Title: thiO (Glycine oxidase) in Pseudomonas aeruginosa [P33642]

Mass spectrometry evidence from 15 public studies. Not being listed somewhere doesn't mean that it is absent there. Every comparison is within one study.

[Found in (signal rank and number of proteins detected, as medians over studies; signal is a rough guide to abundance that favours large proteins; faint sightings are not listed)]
* cultured cells (Pseudomonas aeruginosa with Pseudomonas phage WCHPA-P1) — no. 510 of 3400 (1 study)
* cultured cells (Pseudomonas aeruginosa with Pseudomonas phage phiKZ) — no. 1100 of 3000 (2 studies, 650 to 1600)
* cultured cells — no. 1300 of 2800 (11 studies, middle half 1200 to 1400)
* intracellular in epithelial cells (Pseudomonas aeruginosa with Homo sapiens) — no. 2300 of 4200 (1 study)

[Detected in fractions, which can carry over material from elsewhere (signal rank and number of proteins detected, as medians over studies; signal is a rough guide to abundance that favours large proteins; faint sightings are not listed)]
* cultured cells, extracellular vesicles — no. 470 of 1800 (1 study)

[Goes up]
* Pseudomonas aeruginosa cultured in LB medium to early stationary phase | oxaborole-resistant mutant 5 vs wild type | 1.6x (n=4)
* Pseudomonas aeruginosa cultured in LB medium to early stationary phase | oxaborole-resistant mutant 7 vs wild type | 1.6x (n=4)
* Pseudomonas aeruginosa cultured in LB medium to early stationary phase | oxaborole-resistant mutant 11 vs wild type | 2x (n=4)